Title: BT_1731 – DUF4924 family protein, Bacteroides thetaiotaomicron

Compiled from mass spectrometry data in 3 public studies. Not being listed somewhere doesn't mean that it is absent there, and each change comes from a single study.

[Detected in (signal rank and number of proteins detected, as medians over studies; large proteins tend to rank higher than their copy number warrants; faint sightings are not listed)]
cultured cells (Bacteroides thetaiotaomicron with Agathobacter rectalis): rank 660 of 2000 (1 study)
cultured cells: rank 960 of 2100 (2 studies, 680 to 1200)

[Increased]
egg-white protein vs glucose as sole carbon source, in Bacteroides thetaiotaomicron VPI-5482 cultures in minimal medium: 6.7x (n=3)
mucin vs glucose as sole carbon source, in Bacteroides thetaiotaomicron VPI-5482 cultures in minimal medium: 6.6x (n=3)
soy protein vs glucose as sole carbon source, in Bacteroides thetaiotaomicron VPI-5482 cultures in minimal medium: 7.1x (n=3)
yeast protein vs glucose as sole carbon source, in Bacteroides thetaiotaomicron VPI-5482 cultures in minimal medium: 4.9x (n=3)